## PP_3924 (SCP2 domain-containing protein), Pseudomonas putida

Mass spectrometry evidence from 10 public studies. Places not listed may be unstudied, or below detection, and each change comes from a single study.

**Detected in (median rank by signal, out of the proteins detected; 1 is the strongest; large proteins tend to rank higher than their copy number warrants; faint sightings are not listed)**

cultured cells — no. 790 of 2100 (10 studies, middle half 660 to 850)

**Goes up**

2 g/L isoprenol vs glucose — Pseudomonas putida KT2440 wild-type cells carrying plasmid pTE518 — 3.3x (n=2)
CRISPRi PP_0368+PP_0437 vs control strain — Pseudomonas putida KT2440 CRISPRi strains engineered for isoprenol production — 3.6x (n=3)
CRISPRi PP_0368+PP_0528+PP_0812 vs control strain — Pseudomonas putida KT2440 CRISPRi strains engineered for isoprenol production — 4x (n=3)
CRISPRi PP_0368+PP_0751+PP_0812+PP_0815 vs control strain — Pseudomonas putida KT2440 CRISPRi strains engineered for isoprenol production — 3.7x (n=3)
CRISPRi PP_0368+PP_0751+PP_0812 vs control strain — Pseudomonas putida KT2440 CRISPRi strains engineered for isoprenol production — 4.5x (n=3); this study has 9 more such comparisons

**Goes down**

50 uM PQQ vs DMSO, start-phase culture — Pseudomonas putida KT2440 cells — 1.9x (n=4)